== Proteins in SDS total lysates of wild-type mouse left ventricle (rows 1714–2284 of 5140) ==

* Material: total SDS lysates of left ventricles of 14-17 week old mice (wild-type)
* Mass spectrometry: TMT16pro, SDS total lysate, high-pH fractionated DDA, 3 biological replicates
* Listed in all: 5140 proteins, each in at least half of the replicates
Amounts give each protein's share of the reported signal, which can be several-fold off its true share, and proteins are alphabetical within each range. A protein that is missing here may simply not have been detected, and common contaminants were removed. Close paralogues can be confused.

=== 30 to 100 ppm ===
* Aak1, AP2-associated protein kinase 1
* Aarsd1, Alanyl-tRNA editing protein Aarsd1
* Abat, 4-aminobutyrate aminotransferase, mitochondrial
* Abcc1, Multidrug resistance-associated protein 1
* Abi1, Abl interactor 1
* Abr, Active breakpoint cluster region-related protein
* Acaa1a, 3-ketoacyl-CoA thiolase A, peroxisomal
* Acaca, Acetyl-CoA carboxylase 1
* Acsl4, Long-chain-fatty-acid--CoA ligase 4
* Actl6a, Actin-like protein 6A
* Acy3, N-acyl-aromatic-L-amino acid amidohydrolase (carboxylate-forming)
* Adh1, Alcohol dehydrogenase 1
* Adrm1, Proteasomal ubiquitin receptor ADRM1
* Agk, Acylglycerol kinase, mitochondrial
* Aimp1, Aminoacyl tRNA synthase complex-interacting multifunctional protein 1
* Akr1a1, Aldo-keto reductase family 1 member A1
* Alas1, 5-aminolevulinate synthase, non-specific, mitochondrial
* Alox12, Polyunsaturated fatty acid lipoxygenase ALOX12
* Alpk2, Alpha-protein kinase 2
* Anks1a, Ankyrin repeat and SAM domain-containing protein 1A
* Anp32a, Acidic leucine-rich nuclear phosphoprotein 32 family member A
* Anpep, Aminopeptidase N
* Ap3d1, AP-3 complex subunit delta-1
* Apex1, DNA repair nuclease/redox regulator APEX1
* Apip, Methylthioribulose-1-phosphate dehydratase
* Apoc1, Apolipoprotein C-I
* Appl2, DCC-interacting protein 13-beta
* Arf2, ADP-ribosylation factor 2
* Arf5, ADP-ribosylation factor 5
* Arfgef1, Brefeldin A-inhibited guanine nucleotide-exchange protein 1
* Arhgap10, Rho GTPase-activating protein 10
* Arhgap35, Rho GTPase-activating protein 35
* Arhgdib, Rho GDP-dissociation inhibitor 2
* Arhgef1, Rho guanine nucleotide exchange factor 1
* Arhgef12, Rho guanine nucleotide exchange factor 12
* Arhgef2, Rho guanine nucleotide exchange factor 2
* Arih1, E3 ubiquitin-protein ligase ARIH1
* Arl8b, ADP-ribosylation factor-like protein 8B
* Armc1, Armadillo repeat-containing protein 1
* Arrb1, Beta-arrestin-1
* Art1, GPI-linked NAD(P)(+)--arginine ADP-ribosyltransferase 1
* Asl, Argininosuccinate lyase
* Ate1, Arginyl-tRNA--protein transferase 1
* Atp5pf, ATP synthase peripheral stalk subunit F6, mitochondrial
* Atxn10, Ataxin-10
* Bag5, BAG family molecular chaperone regulator 5
* Blmh, Bleomycin hydrolase
* Blvra, Biliverdin reductase A
* Bnip1, Vesicle transport protein SEC20
* Bpnt1, 3'(2'),5'-bisphosphate nucleotidase 1
* Bpnt2, Golgi-resident adenosine 3',5'-bisphosphate 3'-phosphatase
* Bri3bp, BRI3-binding protein
* Btf3l4, Transcription factor BTF3 homolog 4
* Bub3, Mitotic checkpoint protein BUB3
* C4bpa, C4b-binding protein
* C7, Complement component C7
* C8b, Complement component C8 beta chain
* Cab39l, Calcium-binding protein 39-like
* Calm1, Calmodulin-1
* Calu, Calumenin
* Caprin1, Caprin-1
* Capza1, F-actin-capping protein subunit alpha-1
* Cav3, Caveolin-3
* Cbx1, Chromobox protein homolog 1
* Cbx5, Chromobox protein homolog 5
* Ccar2, Cell cycle and apoptosis regulator protein 2
* Ccdc124, Coiled-coil domain-containing protein 124
* Ccdc25, Coiled-coil domain-containing protein 25
* Ccdc51, Mitochondrial potassium channel
* Ccz1, Vacuolar fusion protein CCZ1 homolog
* Cd163, Scavenger receptor cysteine-rich type 1 protein M130
* Cd200, OX-2 membrane glycoprotein
* Cd38, ADP-ribosyl cyclase/cyclic ADP-ribose hydrolase 1
* Cd9, CD9 antigen
* Cdc23, Cell division cycle protein 23 homolog
* Cdc5l, Cell division cycle 5-like protein
* CEFIP, Cardiac-enriched FHL2-interacting protein
* Celf1, CUGBP Elav-like family member 1
* Cert1, Ceramide transfer protein
* Chkb, Choline/ethanolamine kinase
* Chmp2a, Charged multivesicular body protein 2a
* Chmp3, Charged multivesicular body protein 3
* Cma1, Chymase
* Cmas, N-acylneuraminate cytidylyltransferase
* Cmbl, Carboxymethylenebutenolidase homolog
* Coa7, Cytochrome c oxidase assembly factor 7
* Cog5, Conserved oligomeric Golgi complex subunit 5
* Cog8, Conserved oligomeric Golgi complex subunit 8
* Copg1, Coatomer subunit gamma-1
* Cops4, COP9 signalosome complex subunit 4
* Cops5, COP9 signalosome complex subunit 5
* Cops6, COP9 signalosome complex subunit 6
* Cox15, Heme A synthase COX15
* Cox7a1, Cytochrome c oxidase subunit 7A1, mitochondrial
* Cox7c, Cytochrome c oxidase subunit 7C, mitochondrial
* Cpe, Carboxypeptidase E
* Cpn2, Carboxypeptidase N subunit 2
* Cpne1, Copine-1
* Cpox, Oxygen-dependent coproporphyrinogen-III oxidase, mitochondrial
* Cpq, Carboxypeptidase Q
* Cpsf6, Cleavage and polyadenylation specificity factor subunit 6
* Cr1l, Complement component receptor 1-like protein
* Crk, Adapter molecule crk
* Crmp1, Dihydropyrimidinase-related protein 1
* Crocc, Rootletin
* Crot, Peroxisomal carnitine O-octanoyltransferase
* Csad, Cysteine sulfinic acid decarboxylase
* Ctsb, Cathepsin B
* Cybc1, Cytochrome b-245 chaperone 1
* D8Ertd738e, Leydig cell tumor 10 kDa protein homolog
* Dars2, Aspartate--tRNA ligase, mitochondrial
* Dcaf8, DDB1- and CUL4-associated factor 8
* Dcakd, Dephospho-CoA kinase domain-containing protein
* Dctn2, Dynactin subunit 2
* Ddi2, Protein DDI1 homolog 2
* Ddo, D-aspartate oxidase
* Ddost, Dolichyl-diphosphooligosaccharide--protein glycosyltransferase 48 kDa subunit
* Ddrgk1, DDRGK domain-containing protein 1
* Dek, Protein DEK
* Dhrs7b, Dehydrogenase/reductase SDR family member 7B
* Dhx29, ATP-dependent RNA helicase DHX29
* Dhx30, ATP-dependent RNA helicase DHX30
* Dkc1, H/ACA ribonucleoprotein complex subunit DKC1
* Dmpk, Myotonin-protein kinase
* Dnajb5, DnaJ homolog subfamily B member 5
* Dnajc10, DnaJ homolog subfamily C member 10
* Dnajc8, DnaJ homolog subfamily C member 8
* Dpep1, Dipeptidase 1
* Dtymk, Thymidylate kinase
* E0CYV9, Uncharacterized protein C4orf54 homolog
* Echdc2, Enoyl-CoA hydratase domain-containing protein 2, mitochondrial
* Echdc3, Enoyl-CoA hydratase domain-containing protein 3, mitochondrial
* Efemp1, EGF-containing fibulin-like extracellular matrix protein 1
* Efhd2, EF-hand domain-containing protein D2
* Efl1, Elongation factor-like GTPase 1
* Egfr, Epidermal growth factor receptor
* Egln1, Egl nine homolog 1
* Eif2b4, Translation initiation factor eIF2B subunit delta
* Eif4e, Eukaryotic translation initiation factor 4E
* Eif4g3, Eukaryotic translation initiation factor 4 gamma 3
* Elmo1, Engulfment and cell motility protein 1
* Eln, Elastin
* Elob, Elongin-B
* Elp1, Elongator complex protein 1
* Emc7, Endoplasmic reticulum membrane protein complex subunit 7
* Emilin2, EMILIN-2
* Endog, Endonuclease G, mitochondrial
* Enpep, Glutamyl aminopeptidase
* Epb41l3, Band 4.1-like protein 3
* Erp44, Endoplasmic reticulum resident protein 44
* Esam, Endothelial cell-selective adhesion molecule
* Esd, S-formylglutathione hydrolase
* Etf1, Eukaryotic peptide chain release factor subunit 1
* Exoc1, Exocyst complex component 1
* Exoc4, Exocyst complex component 4
* Exosc10, Exosome complex component 10
* F13b, Coagulation factor XIII B chain
* Fabp5, Fatty acid-binding protein 5
* Fahd2a, Oxaloacetate tautomerase Fahd2a, mitochondrial
* Fam120c, Constitutive coactivator of PPAR-gamma-like protein 2
* Fam162a, Protein FAM162A
* Fam210a, Protein FAM210A
* Fam98a, Protein FAM98A
* Fblim1, Filamin-binding LIM protein 1
* Fcho2, F-BAR domain only protein 2
* Fetub, Fetuin-B
* Filip1l, Filamin A-interacting protein 1-like
* Fkbp10, Peptidyl-prolyl cis-trans isomerase FKBP10
* Fkbp15, FK506-binding protein 15
* Fkbp5, Peptidyl-prolyl cis-trans isomerase FKBP5
* Fmnl3, Formin-like protein 3
* Fmo5, Flavin-containing monooxygenase 5
* Fn3k, Fructosamine-3-kinase
* Fn3krp, Ketosamine-3-kinase
* Fnbp1, Formin-binding protein 1
* Fscn1, Fascin
* Fth1, Ferritin heavy chain
* Fxr2, RNA-binding protein FXR2
* Galk2, N-acetylgalactosamine kinase
* Galnt2, Polypeptide N-acetylgalactosaminyltransferase 2
* Gatb, Glutamyl-tRNA(Gln) amidotransferase subunit B, mitochondrial
* Gbp3, Guanylate-binding protein 3
* Gbp6, Guanylate-binding protein 6
* Gclc, Glutamate--cysteine ligase catalytic subunit
* Gdi1, Rab GDP dissociation inhibitor alpha
* Get3, ATPase GET3
* Ggct, Gamma-glutamylcyclotransferase
* Ghitm, Growth hormone-inducible transmembrane protein
* Gimap4, GTPase IMAP family member 4
* Git1, ARF GTPase-activating protein GIT1
* Git2, ARF GTPase-activating protein GIT2
* Gm2663, Predicted gene 2663
* Gm973, Predicted gene 973
* Gmpr, GMP reductase 1
* Gna13, Guanine nucleotide-binding protein subunit alpha-13
* Gnl1, Guanine nucleotide-binding protein-like 1
* Gphn, Gephyrin
* Gstk1, Glutathione S-transferase kappa 1
* Gstm1, Glutathione S-transferase Mu 1
* Gucy1a1, Guanylate cyclase soluble subunit alpha-1
* Gucy1a2, guanylate cyclase
* H2-K1, H-2 class I histocompatibility antigen, K-B alpha chain
* H6pd, GDH/6PGL endoplasmic bifunctional protein
* Hars2, Histidine--tRNA ligase, mitochondrial
* Hbs1l, HBS1-like protein
* Hcfc1, Host cell factor 1
* Hdac1, Histone deacetylase 1
* Hdac2, Histone deacetylase 2
* Hdgf, Hepatoma-derived growth factor
* Hmgb3, High mobility group protein B3
* Hmgcl, Hydroxymethylglutaryl-CoA lyase, mitochondrial
* Hmox2, Heme oxygenase 2
* Hnmt, Histamine N-methyltransferase
* Hnrnpll, Heterogeneous nuclear ribonucleoprotein L-like
* Hook1, Protein Hook homolog 1
* Hprt1, Hypoxanthine-guanine phosphoribosyltransferase
* Hras, GTPase HRas
* Hspbp1, Hsp70-binding protein 1
* Htra2, Serine protease HTRA2, mitochondrial
* Iba57, Iron-sulfur cluster assembly factor IBA57, mitochondrial
* Ifi204, Interferon-activable protein 204
* Ifi47, GTP-binding protein
* Ighg1, Ig gamma-1 chain C region, membrane-bound form
* Ighv1-81, Immunoglobulin heavy variable 1-81
* Igtp, Immunity-related GTPase family M protein 3
* Ik, Protein Red
* Il1rap, Interleukin-1 receptor accessory protein
* Impa2, Inositol monophosphatase 2
* Ipo9, Importin-9
* Isoc1, Isochorismatase domain-containing protein 1
* Itga2b, Integrin alpha-IIb
* Itga8, Integrin alpha-8
* Itgav, Integrin alpha-V
* Itgb1bp2, Integrin beta-1-binding protein 2
* Itih5, Inter-alpha-trypsin inhibitor heavy chain H5
* Jak1, Tyrosine-protein kinase JAK1
* Kcnj11, ATP-sensitive inward rectifier potassium channel 11
* Kif13b, Kinesin family member 13B
* Kif1b, Kinesin-like protein KIF1B
* Klc2, Kinesin light chain 2
* Klhl40, Kelch-like protein 40
* Kpna6, Importin subunit alpha-7
* Lactb2, Endoribonuclease LACTB2
* Lamp1, Lysosome-associated membrane glycoprotein 1
* Lamp2, Lysosome-associated membrane glycoprotein 2
* Larp1, La-related protein 1
* Lcp1, Plastin-2
* Ldhd, Probable D-lactate dehydrogenase, mitochondrial
* Lemd2, LEM domain-containing protein 2
* Lgals1, Galectin-1
* Lipt1, Lipoyl amidotransferase LIPT1, mitochondrial
* Lman2, Vesicular integral-membrane protein VIP36
* Lmod3, Leiomodin-3
* Lrrc39, Leucine-rich repeat-containing protein 39
* Lum, Lumican
* M6pr, Cation-dependent mannose-6-phosphate receptor
* Magi3, Membrane-associated guanylate kinase, WW and PDZ domain-containing protein 3
* Maip1, m-AAA protease-interacting protein 1, mitochondrial
* Maoa, Amine oxidase [flavin-containing] A
* Map3k20, Mitogen-activated protein kinase kinase kinase 20
* Mapk1, Mitogen-activated protein kinase 1
* Mapk12, Mitogen-activated protein kinase 12
* Mapk3, Mitogen-activated protein kinase 3
* Mapre1, Microtubule-associated protein RP/EB family member 1
* Mars2, Methionine--tRNA ligase, mitochondrial
* Mcpt4, Mast cell protease 4
* Mfap1a, Microfibrillar-associated protein 1A
* Mgst3, Glutathione S-transferase 3, mitochondrial
* Mmrn2, Multimerin-2
* Mri1, Methylthioribose-1-phosphate isomerase
* Mrpl10, Large ribosomal subunit protein uL10m
* Mrpl15, Large ribosomal subunit protein uL15m
* Mrpl19, Large ribosomal subunit protein bL19m
* Mrpl21, Large ribosomal subunit protein bL21m
* Mrpl22, Large ribosomal subunit protein uL22m
* Mrpl37, Large ribosomal subunit protein mL37
* Mrpl38, Large ribosomal subunit protein mL38
* Mrpl40, Large ribosomal subunit protein mL40
* Mrps30, Large ribosomal subunit protein mL65
* Mrps7, Small ribosomal subunit protein uS7m
* Msra, Mitochondrial peptide methionine sulfoxide reductase
* mt-Nd2, NADH-ubiquinone oxidoreductase chain 2
* Mtap, S-methyl-5'-thioadenosine phosphorylase
* Mtrex, Exosome RNA helicase MTR4
* Mtus2, Microtubule-associated tumor suppressor candidate 2 homolog
* Mtx2, Metaxin-2
* Mup10, Major urinary protein 10
* Myef2, Myelin expression factor 2
* Myo6, Unconventional myosin-VI
* Napa, Alpha-soluble NSF attachment protein
* Nars2, Asparaginyl-tRNA synthetase
* Ndufa11, NADH dehydrogenase [ubiquinone] 1 alpha subcomplex subunit 11
* Ndufb4, NADH dehydrogenase [ubiquinone] 1 beta subcomplex subunit 4
* Ndufb7, NADH dehydrogenase [ubiquinone] 1 beta subcomplex subunit 7
* Ndufc2, NADH dehydrogenase [ubiquinone] 1 subunit C2
* Nek7, Serine/threonine-protein kinase Nek7
* Nfkb1, Nuclear factor NF-kappa-B p105 subunit
* Ngly1, Peptide-N(4)-(N-acetyl-beta-glucosaminyl)asparagine amidase
* Niban2, Protein Niban 2
* Nme3, Nucleoside diphosphate kinase 3
* Nop58, Nucleolar protein 58
* Npepl1, Probable aminopeptidase NPEPL1
* Nrdc, Nardilysin
* Nrp1, Neuropilin-1
* Nsfl1c, NSFL1 cofactor p47
* Nt5c1a, Cytosolic 5'-nucleotidase 1A
* Nt5c2, Cytosolic purine 5'-nucleotidase
* Nt5dc3, 5'-nucleotidase domain-containing protein 3
* Nt5e, 5'-nucleotidase
* Nub1, NEDD8 ultimate buster 1
* Nudcd3, NudC domain-containing protein 3
* Nudt2, Bis(5'-nucleosyl)-tetraphosphatase [asymmetrical]
* Nup133, Nuclear pore complex protein Nup133
* Nup153, Nuclear pore complex protein Nup153
* Nxf1, Nuclear RNA export factor 1
* Ociad1, OCIA domain-containing protein 1
* Oga, Protein O-GlcNAcase
* Optn, Optineurin
* Os9, Protein OS-9
* Otud6b, Deubiquitinase OTUD6B
* Oxa1l, Mitochondrial inner membrane protein OXA1L
* Oxsm, 3-oxoacyl-[acyl-carrier-protein] synthase, mitochondrial
* P01631, Ig kappa chain V-II region 26-10
* P4ha2, Prolyl 4-hydroxylase subunit alpha-2
* Parl, Presenilin-associated rhomboid-like protein, mitochondrial
* Pcyox1, Prenylcysteine oxidase 1
* Pde3a, cGMP-inhibited 3',5'-cyclic phosphodiesterase 3A
* Pdlim1, PDZ and LIM domain protein 1
* Pdlim7, PDZ and LIM domain protein 7
* Pds5b, Sister chromatid cohesion protein PDS5 homolog B
* Pfn1, Profilin-1
* Pgam5, Serine/threonine-protein phosphatase PGAM5, mitochondrial
* Pgp, Glycerol-3-phosphate phosphatase
* Phkg1, Phosphorylase b kinase gamma catalytic chain, skeletal muscle/heart isoform
* Phyh, Phytanoyl-CoA dioxygenase, peroxisomal
* Pi16, Peptidase inhibitor 16
* Pitpnb, Phosphatidylinositol transfer protein beta isoform
* Pkn1, Serine/threonine-protein kinase N1
* Pkp4, Plakophilin-4
* Plcd1, 1-phosphatidylinositol 4,5-bisphosphate phosphodiesterase delta-1
* Plcg1, 1-phosphatidylinositol 4,5-bisphosphate phosphodiesterase gamma-1
* Plekhm2, Pleckstrin homology domain-containing family M member 2
* Pmm2, Phosphomannomutase 2
* Pnn, Pinin
* Poldip2, Polymerase delta-interacting protein 2
* Polr2a, DNA-directed RNA polymerase II subunit RPB1
* Pon1, Serum paraoxonase/arylesterase 1
* Pon3, Serum paraoxonase/lactonase 3
* Ppa2, Inorganic pyrophosphatase 2, mitochondrial
* Ppl, Periplakin
* Ppm1f, Protein phosphatase 1F
* Ppm1g, Protein phosphatase 1G
* Ppox, Protoporphyrinogen oxidase
* Ppp1r13l, RelA-associated inhibitor
* Ppp1r9b, Neurabin-2
* Ppp2r5e, Serine/threonine-protein phosphatase 2A 56 kDa regulatory subunit epsilon isoform
* Ppp3ca, Protein phosphatase 3 catalytic subunit alpha
* Ppt1, Palmitoyl-protein thioesterase 1
* Prelp, Prolargin
* Prkaa1, 5'-AMP-activated protein kinase catalytic subunit alpha-1
* Prkacb, cAMP-dependent protein kinase catalytic subunit beta
* Prmt1, Protein arginine N-methyltransferase 1
* Prmt5, Protein arginine N-methyltransferase 5
* Prps1, Ribose-phosphate pyrophosphokinase 1
* Prrc2c, Protein PRRC2C
* Prune1, Exopolyphosphatase PRUNE1
* Prxl2b, Prostamide/prostaglandin F synthase
* Psip1, PC4 and SFRS1-interacting protein
* Psma5, Proteasome subunit alpha type-5
* Psmb1, Proteasome subunit beta type-1
* Psmb4, Proteasome subunit beta type-4
* Psmd14, 26S proteasome non-ATPase regulatory subunit 14
* Psmd8, 26S proteasome non-ATPase regulatory subunit 8
* Psme2, Proteasome activator complex subunit 2
* Pygl, Glycogen phosphorylase, liver form
* Q8VE95, UPF0598 protein C8orf82 homolog
* QNG1, Queuosine 5'-phosphate N-glycosylase/hydrolase
* Rab11fip5, Rab11 family-interacting protein 5
* Rab3gap1, Rab3 GTPase-activating protein catalytic subunit
* Rabep1, Rab GTPase-binding effector protein 1
* Ralgapa1, Ral GTPase-activating protein subunit alpha-1
* Rangap1, Ran GTPase-activating protein 1
* Rap1a, Ras-related protein Rap-1A
* Rbbp7, Histone-binding protein RBBP7
* Rcsd1, CapZ-interacting protein
* Relch, RAB11-binding protein RELCH
* Rer1, Protein RER1
* Rheb, GTP-binding protein Rheb
* Rhog, Rho-related GTP-binding protein RhoG
* Rhot1, Mitochondrial Rho GTPase 1
* Rigi, Antiviral innate immune response receptor RIG-I
* Romo1, Reactive oxygen species modulator 1
* Rpa1, Replication protein A 70 kDa DNA-binding subunit
* Rpl22, Large ribosomal subunit protein eL22
* Rps26, Small ribosomal subunit protein eS26
* Rps6ka3, Ribosomal protein S6 kinase alpha-3
* Rpsa, Small ribosomal subunit protein uS2
* Rufy3, Protein RUFY3
* S100a11, Protein S100-A11
* S100a6, Protein S100-A6
* Sacs, Sacsin
* Samhd1, Deoxynucleoside triphosphate triphosphohydrolase SAMHD1
* Sars2, Serine--tRNA ligase, mitochondrial
* Sbk2, Serine/threonine-protein kinase SBK2
* Scamp1, Secretory carrier-associated membrane protein 1
* Scamp2, Secretory carrier-associated membrane protein 2
* Scn5a, Sodium channel protein type 5 subunit alpha
* Sco1, Protein SCO1 homolog, mitochondrial
* Scrib, Protein scribble homolog
* Sec16a, Protein transport protein Sec16A
* Sec24b, Sec24-related gene family, member B (S. cerevisiae)
* Sec63, Translocation protein SEC63 homolog
* Septin4, Septin-4
* Serpina1b, Alpha-1-antitrypsin 1-2
* Serpina3n, Serine protease inhibitor A3N
* Serpinb1a, Leukocyte elastase inhibitor A
* Serpinb9, Leukocyte elastase inhibitor
* Serpind1, Heparin cofactor 2
* Set, Protein SET
* Sf3a3, Splicing factor 3A subunit 3
* Sh3bgr, SH3 domain-binding glutamic acid-rich protein
* Sh3glb1, Endophilin-B1
* Sik3, Serine/threonine-protein kinase SIK3
* Sirt3, NAD-dependent protein deacetylase sirtuin-3
* Slc12a4, Solute carrier family 12 member 4
* Slc25a1, Tricarboxylate transport protein, mitochondrial
* Slc25a22, Mitochondrial glutamate carrier 1
* Slc25a46, Mitochondrial outer membrane protein SLC25A46
* Slc39a7, Zinc transporter SLC39A7
* Smarca4, SWI/SNF-related matrix-associated actin-dependent regulator of chromatin subfamily A member 4
* Smpd2, Sphingomyelin phosphodiesterase 2
* Sms, Spermine synthase
* Smyd2, N-lysine methyltransferase SMYD2
* Snca, Alpha-synuclein
* Snf8, Vacuolar-sorting protein SNF8
* Snrnp70, U1 small nuclear ribonucleoprotein 70 kDa
* Snrpa, U1 small nuclear ribonucleoprotein A
* Snw1, SNW domain-containing protein 1
* Snx1, Sorting nexin-1
* Snx27, Sorting nexin-27
* Spr, Sepiapterin reductase
* Spryd4, SPRY domain-containing protein 4
* Srprb, Signal recognition particle receptor subunit beta
* Srsf2, Serine/arginine-rich splicing factor 2
* Srsf5, Serine/arginine-rich splicing factor 5
* Sspn, Sarcospan
* Ssr3, Translocon-associated protein subunit gamma
* Stat1, Signal transducer and activator of transcription 1
* Stau1, Double-stranded RNA-binding protein Staufen homolog 1
* Steap4, Metalloreductase STEAP4
* Stim1, Stromal interaction molecule 1
* Stk24, Serine/threonine-protein kinase 24
* Stk38, Serine/threonine-protein kinase 38
* Stoml2, Stomatin-like protein 2, mitochondrial
* Strap, Serine-threonine kinase receptor-associated protein
* Strn, Striatin
* Stt3b, Dolichyl-diphosphooligosaccharide--protein glycosyltransferase subunit STT3B
* Stx7, Syntaxin-7
* Supt5h, Transcription elongation factor SPT5
* Surf4, Surfeit locus protein 4
* Sync, Syncoilin
* Syne2, Nesprin-2
* Synj1, Synaptojanin-1
* Tamm41, Phosphatidate cytidylyltransferase, mitochondrial
* Tbcb, Tubulin-folding cofactor B
* Tcerg1, Transcription elongation regulator 1
* Tefm, Transcription elongation factor, mitochondrial
* Tha1, L-threonine aldolase
* Tial1, Nucleolysin TIAR
* Timm29, Mitochondrial import inner membrane translocase subunit Tim29
* Tiprl, TIP41-like protein
* Tmed9, Transmembrane emp24 domain-containing protein 9
* Tmem201, Transmembrane protein 201
* Tmem63b, Mechanosensitive cation channel TMEM63B
* Tmem65, Transmembrane protein 65
* Tmod4, Tropomodulin-4
* Tmx1, Thioredoxin-related transmembrane protein 1
* Tmx3, Protein disulfide-isomerase TMX3
* Tnik, Traf2 and NCK-interacting protein kinase
* Tomm34, Mitochondrial import receptor subunit TOM34
* Tomm40, Mitochondrial import receptor subunit TOM40 homolog
* Top3b, DNA topoisomerase 3-beta-1
* Trappc11, Trafficking protein particle complex subunit 11
* Trappc12, Trafficking protein particle complex subunit 12
* Trappc9, Trafficking protein particle complex subunit 9
* Trim25, E3 ubiquitin/ISG15 ligase TRIM25
* Tsg101, Tumor susceptibility gene 101 protein
* Tst, Thiosulfate sulfurtransferase
* Ttc19, Tetratricopeptide repeat protein 19, mitochondrial
* Twf1, Twinfilin-1
* Txn, Thioredoxin
* Txnrd3, Thioredoxin reductase 3
* U2surp, U2 snRNP-associated SURP motif-containing protein
* Uba3, NEDD8-activating enzyme E1 catalytic subunit
* Uba7, Ubiquitin-like modifier-activating enzyme 7
* Ube2l3, Ubiquitin-conjugating enzyme E2 L3
* Ube2m, NEDD8-conjugating enzyme Ubc12
* Ube2n, Ubiquitin-conjugating enzyme E2 N
* Ube2v1, Ubiquitin-conjugating enzyme E2 variant 1
* Ubr3, E3 ubiquitin-protein ligase UBR3
* Ubtf, Nucleolar transcription factor 1
* Ubxn1, UBX domain-containing protein 1
* Ufd1, Ubiquitin recognition factor in ER-associated degradation protein 1
* Uqcc1, Ubiquinol-cytochrome c reductase complex assembly factor 1
* Use1, Vesicle transport protein USE1
* Usp10, Ubiquitin carboxyl-terminal hydrolase 10
* Usp19, Ubiquitin carboxyl-terminal hydrolase 19
* Usp7, Ubiquitin carboxyl-terminal hydrolase 7
* Vac14, Protein VAC14 homolog
* Vcan, Versican core protein
* Vipas39, Spermatogenesis-defective protein 39 homolog
* Vps11, Vacuolar protein sorting-associated protein 11 homolog
* Vps26b, Vacuolar protein sorting-associated protein 26B
* Vps33a, Vacuolar protein sorting-associated protein 33A
* Vps33b, Vacuolar protein sorting-associated protein 33B
* Vps35l, VPS35 endosomal protein-sorting factor-like
* Vps45, Vacuolar protein sorting-associated protein 45
* Vps4a, Vacuolar protein sorting-associated protein 4A
* Vti1b, Vesicle transport through interaction with t-SNAREs homolog 1B
* Vwa1, von Willebrand factor A domain-containing protein 1
* Washc2, WASH complex subunit 2
* Wbp11, WW domain-binding protein 11
* Wdr37, WD repeat-containing protein 37
* Xrcc6, X-ray repair cross-complementing protein 6
* Yes1, Tyrosine-protein kinase Yes
* Ywhab, 14-3-3 protein beta/alpha
* Ywhaq, 14-3-3 protein theta

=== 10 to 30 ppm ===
* Capn7, Calpain-7
* Caskin2, Caskin-2
* Cc2d1b, Coiled-coil and C2 domain-containing protein 1B
* Ccar1, Cell division cycle and apoptosis regulator protein 1
* Cd81, CD81 antigen
* Cdk16, Cyclin-dependent kinase 16
* Cdk5rap3, CDK5 regulatory subunit-associated protein 3
* Cdv3, Protein CDV3
* Creld1, Protein disulfide isomerase Creld1
* Cyrib, CYFIP-related Rac1 interactor B
* Ehbp1, EH domain-binding protein 1
* F12, Coagulation factor XII
* Faf2, FAS-associated factor 2
* Fastkd2, FAST kinase domain-containing protein 2, mitochondrial
* Foxred1, FAD-dependent oxidoreductase domain-containing protein 1
* Gpam, Glycerol-3-phosphate acyltransferase 1, mitochondrial
* Gpihbp1, Glycosylphosphatidylinositol-anchored high density lipoprotein-binding protein 1
* Hgs, Hepatocyte growth factor-regulated tyrosine kinase substrate
* Magt1, Dolichyl-diphosphooligosaccharide--protein glycosyltransferase subunit MAGT1
* Map1s, Microtubule-associated protein 1S
* Micos13, MICOS complex subunit MIC13
* Mkrn2, E3 ubiquitin-protein ligase makorin-2
* Mtnd1, NADH-ubiquinone oxidoreductase chain 1
* Ndufb1, NADH dehydrogenase [ubiquinone] 1 beta subcomplex subunit 1
* Nln, Neurolysin, mitochondrial
* Nsun2, RNA cytosine C(5)-methyltransferase NSUN2
* Osbpl1a, Oxysterol-binding protein-related protein 1
* Osbpl9, Oxysterol-binding protein-related protein 9
* Otulin, Ubiquitin thioesterase otulin
* Pck2, Phosphoenolpyruvate carboxykinase [GTP], mitochondrial
* Phgdh, D-3-phosphoglycerate dehydrogenase
* Ptrh2, Peptidyl-tRNA hydrolase 2, mitochondrial
* Rab5c, Ras-related protein Rab-5C
* Rbm25, RNA-binding protein 25
* Scrn3, Secernin-3
* Sh3glb2, Endophilin-B2
* Skic8, Superkiller complex protein 8
* Stau2, Double-stranded RNA-binding protein Staufen homolog 2
* Strn4, Striatin-4
* Stx12, Syntaxin-12
* Thnsl1, Threonine synthase-like 1
* U2af2, Splicing factor U2AF 65 kDa subunit
* Ubxn8, UBX domain-containing protein 8
* Znf512, Zinc finger protein 512